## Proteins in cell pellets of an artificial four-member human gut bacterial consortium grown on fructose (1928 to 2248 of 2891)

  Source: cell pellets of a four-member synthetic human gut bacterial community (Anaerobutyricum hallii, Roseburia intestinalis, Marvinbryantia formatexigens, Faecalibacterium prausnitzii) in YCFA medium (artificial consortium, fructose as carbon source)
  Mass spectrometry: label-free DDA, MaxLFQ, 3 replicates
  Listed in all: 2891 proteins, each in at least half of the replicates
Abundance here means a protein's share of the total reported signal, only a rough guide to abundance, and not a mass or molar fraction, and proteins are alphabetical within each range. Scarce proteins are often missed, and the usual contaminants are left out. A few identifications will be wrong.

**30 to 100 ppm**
gene_or_accession	description	organism
EET58267.1	histidinol-phosphate transaminase	Marvinbryantia formatexigens
EET58522.1	dinuclear metal center protein, YbgI family	Marvinbryantia formatexigens
EET58607.1	ABC transporter, solute-binding protein	Marvinbryantia formatexigens
EET59143.1	glycosyl hydrolase family 3 N-terminal domain protein	Marvinbryantia formatexigens
EET59263.1	Fe-S iron-sulfur cluster assembly protein, NifU family	Marvinbryantia formatexigens
EET59405.1	hypothetical protein BRYFOR_08720	Marvinbryantia formatexigens
EET59689.1	histidine triad domain protein	Marvinbryantia formatexigens
EET59790.1	putative L-ribulose-5-phosphate 4-epimerase	Marvinbryantia formatexigens
EET60014.1	glycine--tRNA ligase	Marvinbryantia formatexigens
EET60034.1	DNA-directed RNA polymerase, beta' subunit	Marvinbryantia formatexigens
EET60107.1	ribosomal protein S19	Marvinbryantia formatexigens
EET60108.1	ribosomal protein L22	Marvinbryantia formatexigens
EET60125.1	methionine aminopeptidase, type I	Marvinbryantia formatexigens
EET60545.1	hypothetical protein BRYFOR_07362	Marvinbryantia formatexigens
EET60643.1	RNA polymerase sigma factor RpoD	Marvinbryantia formatexigens
EET60823.1	hypothetical protein BRYFOR_07286	Marvinbryantia formatexigens
EET60937.1	bacterial transferase hexapeptide repeat protein	Marvinbryantia formatexigens
EET60953.1	oxidoreductase, NAD-binding domain protein	Marvinbryantia formatexigens
EET61015.1	4-phosphoerythronate dehydrogenase	Marvinbryantia formatexigens
EET61131.1	putative lysine--tRNA ligase	Marvinbryantia formatexigens
EET61468.1	methylglyoxal synthase	Marvinbryantia formatexigens
EET61574.1	methylglyoxal synthase	Marvinbryantia formatexigens
EET61623.1	isocitrate dehydrogenase, NADP-dependent	Marvinbryantia formatexigens
EET61661.1	Methyl-viologen-reducing hydrogenase, delta subunit	Marvinbryantia formatexigens
EET61677.1	CobQ/CobB/MinD/ParA nucleotide binding domain protein	Marvinbryantia formatexigens
EET61699.1	hypothetical protein BRYFOR_06382	Marvinbryantia formatexigens
EET61754.1	glucosamine-6-phosphate deaminase	Marvinbryantia formatexigens
EET61852.1	adenylosuccinate synthase	Marvinbryantia formatexigens
EET61917.1	threonine--tRNA ligase	Marvinbryantia formatexigens
EET62095.1	oligoendopeptidase, M3 family	Marvinbryantia formatexigens
EET62150.1	hypothetical protein BRYFOR_05814	Marvinbryantia formatexigens
EET62232.1	CTP synthase	Marvinbryantia formatexigens
EET62513.1	export membrane protein SecD	Marvinbryantia formatexigens
EET62521.1	hypothetical protein BRYFOR_05556	Marvinbryantia formatexigens
EET62603.1	ATP synthase F0, B subunit	Marvinbryantia formatexigens
EET62670.1	putative enoyl-[acyl-carrier-protein] reductase II	Marvinbryantia formatexigens
EET62675.1	beta-hydroxyacyl-(acyl-carrier-protein) dehydratase FabZ	Marvinbryantia formatexigens
EET62888.1	SH3 domain protein	Marvinbryantia formatexigens
EET62895.1	phosphoribosylformylglycinamidine synthase	Marvinbryantia formatexigens
EET62896.1	hypothetical protein BRYFOR_05247	Marvinbryantia formatexigens
WP_002569224.1	hypothetical protein	Faecalibacterium prausnitzii
WP_002569239.1	hypothetical protein	Terrabacteria group
WP_005347514.1	30S ribosomal protein S10	
WP_005920841.1	DUF4869 domain-containing protein	Faecalibacterium prausnitzii
WP_005924829.1	type II toxin-antitoxin system RelB/DinJ family antitoxin	Faecalibacterium prausnitzii
WP_005928416.1	AAA family ATPase	Faecalibacterium prausnitzii
WP_005929062.1	D-alanyl-D-alanine carboxypeptidase	Faecalibacterium prausnitzii
WP_005929262.1	DEAD/DEAH box helicase	Faecalibacterium prausnitzii
WP_005929450.1	ABC transporter ATP-binding protein	Faecalibacterium prausnitzii
WP_005930007.1	alanine racemase	Faecalibacterium prausnitzii
WP_005930152.1	aminotransferase class V-fold PLP-dependent enzyme	Faecalibacterium prausnitzii
WP_005930182.1	NADP-dependent isocitrate dehydrogenase	Faecalibacterium prausnitzii
WP_005930185.1	pyridoxal phosphate-dependent aminotransferase	Faecalibacterium prausnitzii
WP_005930230.1	serine hydrolase	Faecalibacterium prausnitzii
WP_005930281.1	F0F1 ATP synthase subunit A	Faecalibacterium prausnitzii
WP_005930427.1	DUF5046 domain-containing protein	Faecalibacterium prausnitzii
WP_005930520.1	TIGR00730 family Rossman fold protein	Faecalibacterium prausnitzii
WP_005930573.1	deoxyguanosinetriphosphate triphosphohydrolase	Faecalibacterium prausnitzii
WP_005930583.1	DUF4300 family protein	Faecalibacterium prausnitzii
WP_005930633.1	SAM-dependent DNA methyltransferase	Faecalibacterium prausnitzii
WP_005931054.1	S-ribosylhomocysteine lyase	Faecalibacterium prausnitzii
WP_005931123.1	sugar transferase	Faecalibacterium prausnitzii
WP_005931529.1	hypothetical protein	Faecalibacterium prausnitzii
WP_005931596.1	recombination protein RecR	Faecalibacterium prausnitzii
WP_005931641.1	6-phospho-beta-glucosidase	Faecalibacterium prausnitzii
WP_005931833.1	Cof-type HAD-IIB family hydrolase	Faecalibacterium prausnitzii
WP_005931901.1	cyclic pyranopterin monophosphate synthase MoaC	Faecalibacterium prausnitzii
WP_005931943.1	ECF-type riboflavin transporter substrate-binding protein	Faecalibacterium prausnitzii
WP_005932223.1	ABC transporter permease	Faecalibacterium prausnitzii
WP_005932291.1	diaminopimelate epimerase	Faecalibacterium prausnitzii
WP_005932585.1	AAA family ATPase	Faecalibacterium prausnitzii
WP_005932640.1	sugar phosphate isomerase/epimerase	Faecalibacterium prausnitzii
WP_005932727.1	glutamate 5-kinase	Faecalibacterium prausnitzii
WP_005932843.1	HAD family phosphatase	Faecalibacterium prausnitzii
WP_005932857.1	hypothetical protein	Faecalibacterium prausnitzii
WP_005932871.1	endopeptidase La	Faecalibacterium prausnitzii
WP_005932914.1	competence/damage-inducible protein A	Faecalibacterium prausnitzii
WP_005933024.1	amidohydrolase family protein	Faecalibacterium prausnitzii
WP_005933102.1	1,4-alpha-glucan branching protein GlgB	Faecalibacterium prausnitzii
WP_005933106.1	transcription repressor NadR	Faecalibacterium prausnitzii
WP_005933113.1	topoisomerase IV	Faecalibacterium prausnitzii
WP_005933144.1	ABC transporter ATP-binding protein	Faecalibacterium prausnitzii
WP_005934201.1	DNA repair protein RecN	Faecalibacterium prausnitzii
WP_005934261.1	endonuclease MutS2	Faecalibacterium prausnitzii
WP_005934334.1	transcriptional repressor NrdR	Faecalibacterium prausnitzii
WP_005934336.1	protein translocase subunit SecF	Faecalibacterium prausnitzii
WP_005934361.1	polyphosphate kinase 1	Faecalibacterium prausnitzii
WP_005934386.1	tRNA (N6-isopentenyl adenosine(37)-C2)-methylthiotransferase MiaB	Faecalibacterium prausnitzii
WP_005934426.1	carbohydrate ABC transporter permease	Faecalibacterium prausnitzii
WP_005934485.1	CYTH domain-containing protein	Faecalibacterium prausnitzii
WP_005934492.1	glutamine synthetase	Faecalibacterium prausnitzii
WP_005934582.1	alpha/beta fold hydrolase	Faecalibacterium prausnitzii
WP_005934648.1	fumarylacetoacetate hydrolase family protein	Faecalibacterium prausnitzii
WP_005934651.1	TrpR protein	Faecalibacterium prausnitzii
WP_005934680.1	hypothetical protein	Faecalibacterium prausnitzii
WP_005934710.1	alanyl-tRNA editing protein	Faecalibacterium prausnitzii
WP_005934848.1	anaerobic ribonucleoside-triphosphate reductase	Faecalibacterium prausnitzii
WP_005934925.1	fibronectin/fibrinogen-binding protein	Faecalibacterium prausnitzii
WP_005935115.1	hypothetical protein	Faecalibacterium prausnitzii
WP_005935263.1	GNAT family N-acetyltransferase	Faecalibacterium prausnitzii
WP_005935323.1	hypothetical protein	Faecalibacterium prausnitzii
WP_005935407.1	twin-arginine translocation signal domain-containing protein	Faecalibacterium prausnitzii
WP_005935438.1	TPM domain-containing protein	Faecalibacterium prausnitzii
WP_005935630.1	hypothetical protein	Faecalibacterium prausnitzii
WP_005935658.1	nitroreductase family protein	Faecalibacterium prausnitzii
WP_005935722.1	TrkA family potassium uptake protein	Faecalibacterium prausnitzii
WP_005936443.1	RrF2 family transcriptional regulator	Faecalibacterium prausnitzii
WP_005936462.1	Fe-S-containing hydro-lyase	Faecalibacterium prausnitzii
WP_005936519.1	DUF4358 domain-containing protein	Faecalibacterium prausnitzii
WP_005936530.1		Faecalibacterium prausnitzii
WP_006855133.1	hypothetical protein	Roseburia intestinalis
WP_006855269.1	ATP synthase F1 subunit epsilon	Roseburia intestinalis
WP_006855385.1	glycosyl hydrolase family 18	Roseburia intestinalis
WP_006855522.1	biosynthetic-type acetolactate synthase large subunit	Roseburia intestinalis
WP_006855572.1	RNA methyltransferase	Roseburia intestinalis
WP_006855602.1	glycosylase	Roseburia intestinalis
WP_006855609.1	alpha-galactosidase	Roseburia intestinalis
WP_006855752.1	2-C-methyl-D-erythritol 2,4-cyclodiphosphate synthase	Roseburia intestinalis
WP_006855756.1	flagellar filament capping protein FliD	Roseburia intestinalis
WP_006855807.1	fibronectin type III domain-containing protein	Roseburia intestinalis
WP_006855869.1	hypothetical protein	Roseburia intestinalis
WP_006855898.1	ABC transporter ATP-binding protein	Roseburia intestinalis
WP_006855905.1	hypothetical protein	Roseburia intestinalis
WP_006855920.1	SAM-dependent methyltransferase	Roseburia intestinalis
WP_006856071.1	ATP phosphoribosyltransferase regulatory subunit	Roseburia intestinalis
WP_006856075.1	bifunctional phosphoribosyl-AMP cyclohydrolase/phosphoribosyl-ATP diphosphatase HisIE	Roseburia intestinalis
WP_006856220.1	O-acetylhomoserine aminocarboxypropyltransferase/cysteine synthase	Roseburia intestinalis
WP_006856287.1	shikimate kinase	Roseburia intestinalis
WP_006856296.1	HAMP domain-containing histidine kinase	Roseburia intestinalis
WP_006856352.1	VanW family protein	Roseburia intestinalis
WP_006856376.1	methyl-accepting chemotaxis protein	Roseburia intestinalis
WP_006856431.1	type I 3-dehydroquinate dehydratase	Roseburia intestinalis
WP_006856456.1	hypothetical protein	Roseburia intestinalis
WP_006856572.1	D-alanyl-D-alanine carboxypeptidase	Roseburia intestinalis
WP_006856647.1	methyltransferase domain-containing protein	Roseburia intestinalis
WP_006856673.1	hypothetical protein	Roseburia intestinalis
WP_006856776.1	ATP-binding cassette domain-containing protein	Roseburia intestinalis
WP_006856933.1	DUF4364 family protein	Roseburia intestinalis
WP_006856953.1	ABC-F family ATP-binding cassette domain-containing protein	Roseburia intestinalis
WP_006857408.1	ATP-dependent sacrificial sulfur transferase LarE	Roseburia intestinalis
WP_006857446.1	glucosamine-6-phosphate deaminase	Roseburia intestinalis
WP_006857453.1	DUF4163 domain-containing protein	Roseburia intestinalis
WP_006857641.1	ABC transporter ATP-binding protein	Roseburia intestinalis
WP_006857657.1	glycogen synthase GlgA	Roseburia intestinalis
WP_006857727.1	fumarate hydratase	Roseburia intestinalis
WP_006857745.1	two-component sensor histidine kinase	Roseburia intestinalis
WP_006857772.1	ATP synthase F1 subunit gamma	Roseburia intestinalis
WP_006857865.1	30S ribosomal protein S19	
WP_006857919.1	aminodeoxychorismate lyase	Roseburia intestinalis
WP_006857925.1	cysteine desulfurase	Roseburia intestinalis
WP_006857952.1	phosphoenolpyruvate--protein phosphotransferase	Roseburia intestinalis
WP_006858022.1	cytidine deaminase	Roseburia intestinalis
WP_006858032.1	4Fe-4S binding protein	Roseburia intestinalis
WP_006858279.1	sugar ABC transporter permease	Roseburia intestinalis
WP_006858403.1	aspartate aminotransferase family protein	Roseburia intestinalis
WP_006858461.1	NimC/NimA family protein	Roseburia intestinalis
WP_006858539.1	KH domain-containing protein	
WP_006858559.1	hypothetical protein	Roseburia intestinalis
WP_006858597.1	AAA family ATPase	Roseburia intestinalis
WP_006858615.1	tRNA (adenosine(37)-N6)-threonylcarbamoyltransferase complex transferase subunit TsaD	Roseburia intestinalis
WP_006858624.1	hypothetical protein	Roseburia intestinalis
WP_006858630.1	tRNA (adenosine(37)-N6)-threonylcarbamoyltransferase complex dimerization subunit type 1 TsaB	Roseburia intestinalis
WP_006858753.1	acetolactate synthase small subunit	
WP_006858787.1	ferrous iron transport protein B	Roseburia intestinalis
WP_006858830.1	ABC transporter ATP-binding protein	Roseburia intestinalis
WP_006858831.1	ABC transporter ATP-binding protein	Roseburia intestinalis
WP_006858894.1	hypothetical protein	Roseburia intestinalis
WP_006858945.1	isoprenyl transferase	Roseburia intestinalis
WP_006859040.1	adenosine deaminase	Roseburia intestinalis
WP_006859353.1	prephenate dehydrogenase	Roseburia intestinalis
WP_006859443.1	ankyrin repeat domain-containing protein	Roseburia intestinalis
WP_006859479.1	hypothetical protein	
WP_006859574.1	hypothetical protein	
WP_006859670.1	hypothetical protein	Roseburia intestinalis
WP_015520349.1	molecular chaperone HtpG	Roseburia intestinalis
WP_015520727.1	ATP phosphoribosyltransferase	Roseburia intestinalis
WP_015522202.1	phosphoketolase family protein	Roseburia intestinalis
WP_015560062.1	DUF1015 domain-containing protein	Roseburia intestinalis
WP_015560179.1	HPr family phosphocarrier protein	
WP_015560458.1	flagellar biosynthesis protein FlhA	
WP_015560537.1	molybdopterin-dependent oxidoreductase	Roseburia intestinalis
WP_015561246.1	V-type ATP synthase subunit B	Roseburia intestinalis
WP_021906718.1	IMP dehydrogenase	
WP_021906964.1	ribose 5-phosphate isomerase B	
WP_021907108.1	orotate phosphoribosyltransferase	
WP_021907115.1	HPr family phosphocarrier protein	
WP_022112291.1	alpha-mannosidase	Roseburia intestinalis
WP_035393210.1	acetylglutamate kinase	Faecalibacterium prausnitzii
WP_035393589.1	bifunctional hydroxymethylpyrimidine kinase/phosphomethylpyrimidine kinase	Faecalibacterium prausnitzii
WP_035393594.1	transcriptional regulator	Faecalibacterium prausnitzii
WP_035393597.1	YigZ family protein	Faecalibacterium prausnitzii
WP_035393775.1	histidine phosphatase family protein	Faecalibacterium prausnitzii
WP_035393866.1	ABC transporter ATP-binding protein	Faecalibacterium prausnitzii
WP_035394059.1	selenide, water dikinase SelD	Faecalibacterium prausnitzii
WP_035394076.1	acyl-ACP thioesterase	Faecalibacterium prausnitzii
WP_035394230.1	TetR family transcriptional regulator	Faecalibacterium prausnitzii
WP_035394624.1	heat-inducible transcription repressor HrcA	Faecalibacterium prausnitzii
WP_035394634.1	serine dehydratase subunit alpha family protein	Faecalibacterium prausnitzii
WP_035394785.1	sigma-70 family RNA polymerase sigma factor	Faecalibacterium prausnitzii
WP_044998494.1	type II CRISPR RNA-guided endonuclease Cas9	Roseburia intestinalis
WP_044998503.1	aminopeptidase	Roseburia intestinalis
WP_044998504.1	polyphosphate:AMP phosphotransferase	Roseburia intestinalis
WP_044998681.1	ABC transporter substrate-binding protein	Roseburia intestinalis
WP_044999171.1	Fe-S-containing hydro-lyase	Roseburia intestinalis
WP_055194360.1	ribonuclease R	Roseburia intestinalis
WP_082241336.1	TM2 domain-containing protein	Roseburia intestinalis
WP_082241371.1		Roseburia intestinalis
WP_085980127.1	methionyl-tRNA formyltransferase	
WP_096239208.1	molybdopterin-synthase adenylyltransferase MoeB	Anaerobutyricum hallii
WP_096239478.1	2,3-bisphosphoglycerate-independent phosphoglycerate mutase	
WP_096239481.1	ABC transporter substrate-binding protein	Anaerobutyricum hallii
WP_096240334.1	ATP-dependent chaperone ClpB	
WP_096241194.1	pyruvate kinase	Anaerobutyricum hallii
WP_097770595.1	amidophosphoribosyltransferase	Faecalibacterium prausnitzii
WP_097770960.1	ATP synthase F1 subunit epsilon	Faecalibacterium prausnitzii
WP_099357290.1	YgiQ family radical SAM protein	Faecalibacterium prausnitzii
WP_099357320.1	D-alanyl-D-alanine carboxypeptidase	Faecalibacterium prausnitzii
WP_117533470.1	XRE family transcriptional regulator	Faecalibacterium prausnitzii
WP_118597041.1	flagellar biosynthesis protein	Roseburia intestinalis
WP_134523328.1	proline--tRNA ligase	Roseburia intestinalis
WP_134523412.1	bifunctional (p)ppGpp synthetase/guanosine-3',5'-bis(diphosphate) 3'-pyrophosphohydrolase	Roseburia intestinalis
WP_134523498.1	ATP-binding protein	Roseburia intestinalis
WP_163397094.1	ABC transporter ATP-binding protein	Faecalibacterium prausnitzii

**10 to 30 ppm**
gene_or_accession	protein	organism
EET58554.1	GTP cyclohydrolase I	Marvinbryantia formatexigens
EET58556.1	dihydropteroate synthase	Marvinbryantia formatexigens
EET59376.1	phenylalanine--tRNA ligase, beta subunit	Marvinbryantia formatexigens
EET59399.1	acetolactate synthase, small subunit	Marvinbryantia formatexigens
EET59508.1	homoserine dehydrogenase	Marvinbryantia formatexigens
EET60174.1	UDP-galactopyranose mutase	Marvinbryantia formatexigens
EET60861.1	aconitase domain protein	Marvinbryantia formatexigens
EET61011.1	dihydroxy-acid dehydratase	Marvinbryantia formatexigens
EET61024.1	S-ribosylhomocysteinase LuxS	Marvinbryantia formatexigens
EET61048.1	sporulation protein YtfJ	Marvinbryantia formatexigens
EET61198.1	branched-chain amino acid ABC transporter, permease protein	Marvinbryantia formatexigens
EET61239.1	ABC transporter, substrate-binding protein, family 5	Marvinbryantia formatexigens
EET61434.1	nitrite/sulfite reductase ferredoxin domain protein	Marvinbryantia formatexigens
EET61675.1	CobQ/CobB/MinD/ParA nucleotide binding domain protein	Marvinbryantia formatexigens
EET62059.1	hypothetical protein BRYFOR_05722	Marvinbryantia formatexigens
EET62326.1	hypothetical protein BRYFOR_05359	Marvinbryantia formatexigens
EET62836.1	phosphotransferase enzyme family	Marvinbryantia formatexigens
WP_005922678.1	hypothetical protein	Faecalibacterium prausnitzii
WP_005928713.1	patatin-like phospholipase family protein	Faecalibacterium prausnitzii
WP_005929166.1	tRNA uridine-5-carboxymethylaminomethyl(34) synthesis enzyme MnmG	Faecalibacterium prausnitzii
WP_005929245.1	hypothetical protein	Faecalibacterium prausnitzii
WP_005929314.1	Bax inhibitor-1/YccA family protein	Faecalibacterium prausnitzii
WP_005929682.1	hypothetical protein	Faecalibacterium prausnitzii
WP_005929794.1	helix-turn-helix transcriptional regulator	Faecalibacterium prausnitzii
WP_005930001.1	hypothetical protein	Faecalibacterium prausnitzii
WP_005930493.1	hypothetical protein	Faecalibacterium prausnitzii
WP_005931105.1	glycosyl transferase	Faecalibacterium prausnitzii
WP_005931218.1	D-alanyl-D-alanine carboxypeptidase	Faecalibacterium prausnitzii
WP_005931468.1	altronate dehydratase	Faecalibacterium prausnitzii
WP_005932296.1	acyl carrier protein	Faecalibacterium prausnitzii
WP_005932373.1	DUF975 family protein	Faecalibacterium prausnitzii
WP_005932934.1	hypothetical protein	Faecalibacterium prausnitzii
WP_005933132.1	bifunctional oligoribonuclease/PAP phosphatase NrnA	Faecalibacterium prausnitzii
WP_005933156.1	calcium/sodium antiporter	Faecalibacterium prausnitzii
WP_005933432.1	bifunctional (p)ppGpp synthetase/guanosine-3',5'-bis(diphosphate) 3'-pyrophosphohydrolase	Faecalibacterium prausnitzii
WP_005933507.1	cation:proton antiporter	Faecalibacterium prausnitzii
WP_005934357.1	DUF2344 domain-containing protein	Faecalibacterium prausnitzii
WP_005934391.1	endonuclease III	Faecalibacterium prausnitzii
WP_005934415.1	hypothetical protein	Faecalibacterium prausnitzii
WP_005934432.1	ROK family protein	Faecalibacterium prausnitzii
WP_005934692.1	DEAD/DEAH box helicase	Faecalibacterium prausnitzii
WP_005934948.1	hypothetical protein	Faecalibacterium prausnitzii
WP_005936477.1	HlyC/CorC family transporter	Faecalibacterium prausnitzii
WP_006855207.1	PBP1A family penicillin-binding protein	Roseburia intestinalis
WP_006855347.1	patatin family protein	Roseburia intestinalis
WP_006855567.1	type III-A CRISPR-associated protein Csm2	
WP_006855590.1	ATP-dependent chaperone ClpB	Roseburia intestinalis
WP_006855774.1	ABC transporter substrate-binding protein	Roseburia intestinalis
WP_006855967.1	cell division protein ZapA	Roseburia intestinalis
WP_006856217.1	cytidylate kinase-like family protein	Roseburia intestinalis
WP_006856571.1	tRNA (guanosine(46)-N7)-methyltransferase TrmB	Roseburia intestinalis
WP_006856723.1	ABC transporter permease	Roseburia intestinalis
WP_006857115.1	glycerol-3-phosphate responsive antiterminator	Roseburia intestinalis
WP_006857354.1	NAD(P)-dependent oxidoreductase	Roseburia intestinalis
WP_006857491.1	flagellar basal body rod modification protein FlgD	
WP_006857675.1	beta-galactosidase	Roseburia intestinalis
WP_006857828.1	hypothetical protein	Roseburia intestinalis
WP_006858058.1	tRNA pseudouridine(55) synthase TruB	Roseburia intestinalis
WP_006858625.1	RidA family protein	Roseburia intestinalis
WP_006858896.1	2-isopropylmalate synthase	Roseburia intestinalis
WP_006859004.1	endonuclease MutS2	Roseburia intestinalis
WP_006859268.1	hypothetical protein	
WP_006859347.1	GntR family transcriptional regulator	Roseburia intestinalis
WP_006859632.1	transcription elongation factor GreA	Roseburia intestinalis
WP_015520639.1	septum site-determining protein MinC	Roseburia intestinalis
WP_015521988.1	hypothetical protein	Roseburia intestinalis
WP_015559982.1	sugar ABC transporter ATP-binding protein	
WP_015561551.1	DEAD/DEAH box helicase	Roseburia intestinalis
WP_021906989.1	3-phosphoserine/phosphohydroxythreonine transaminase	
WP_022112841.1	TlyA family RNA methyltransferase	Roseburia intestinalis
WP_035393220.1	LysR family transcriptional regulator	Faecalibacterium prausnitzii
WP_035393274.1	aldo/keto reductase	Faecalibacterium prausnitzii
WP_035393427.1	acetyltransferase	Faecalibacterium prausnitzii
WP_035393517.1	DUF348 domain-containing protein	Faecalibacterium prausnitzii
WP_035393710.1	tRNA (adenosine(37)-N6)-threonylcarbamoyltransferase complex ATPase subunit type 1 TsaE	Faecalibacterium prausnitzii
WP_035394248.1	LCP family protein	Faecalibacterium prausnitzii
WP_035394851.1	antibiotic biosynthesis monooxygenase	Faecalibacterium prausnitzii
WP_035394859.1	carbohydrate ABC transporter substrate-binding protein	Faecalibacterium prausnitzii
WP_044998499.1	glycosidase	Roseburia intestinalis
WP_044998757.1	glycoside hydrolase family 31 protein	Roseburia intestinalis
WP_044998768.1	glycoside hydrolase family 13 protein	Roseburia intestinalis
WP_044999027.1	glycosyltransferase family 2 protein	Roseburia intestinalis
WP_044999448.1	phosphomethylpyrimidine synthase ThiC	Roseburia intestinalis
WP_044999612.1	RNA methyltransferase	Roseburia intestinalis
WP_050762812.1	dihydropteroate synthase	Faecalibacterium prausnitzii
WP_082210765.1	N4-gp56 family major capsid protein	Faecalibacterium prausnitzii
WP_096238997.1	transcription elongation factor GreA	
WP_096239596.1	alanine--tRNA ligase	Anaerobutyricum hallii
WP_096239601.1	dihydroxyacetone kinase subunit DhaK	Anaerobutyricum hallii
WP_096239677.1	transporter substrate-binding domain-containing protein	Anaerobutyricum hallii
WP_096240734.1	phosphoribosylformylglycinamidine cyclo-ligase	Anaerobutyricum hallii
WP_096241603.1	preprotein translocase subunit YajC	
WP_096241700.1	DNA-directed RNA polymerase subunit beta	
WP_097771954.1	RNase adapter RapZ	Faecalibacterium prausnitzii
WP_099045440.1	BREX system P-loop protein BrxC	Faecalibacterium prausnitzii
WP_099357186.1	lipase	Faecalibacterium prausnitzii
WP_099357202.1	hydratase	Faecalibacterium prausnitzii
WP_163397092.1	hypothetical protein	Faecalibacterium prausnitzii